== helicase, putative (Tb927.9.13610), Trypanosoma brucei ==

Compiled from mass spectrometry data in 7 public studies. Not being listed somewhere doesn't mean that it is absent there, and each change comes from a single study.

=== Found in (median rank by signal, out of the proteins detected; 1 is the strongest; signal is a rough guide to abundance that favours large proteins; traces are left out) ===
- bloodstream form: no. 990 of 3900 (1 study)
- cultured cells: no. 1700 of 3700 (4 studies, 300 to 2500)

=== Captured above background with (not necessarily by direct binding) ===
- PABP1-TurboID pull-down vs untagged wild-type control [streptavidin pull-downs of biotinylated proteins from Trypanosoma brucei bloodstream-form cells]: quantified only in PABP1 bait (n=3)
- ALPH1-TurboID (endogenous) vs parental cells without TurboID [streptavidin pull-downs from procyclic Trypanosoma brucei cells]: quantified only in ALPH1 endogenous (n=2)
- CMGC kinase-TurboID vs parental cells without TurboID [streptavidin pull-downs from procyclic Trypanosoma brucei cells]: quantified only in CMGC kinase bait (n=3)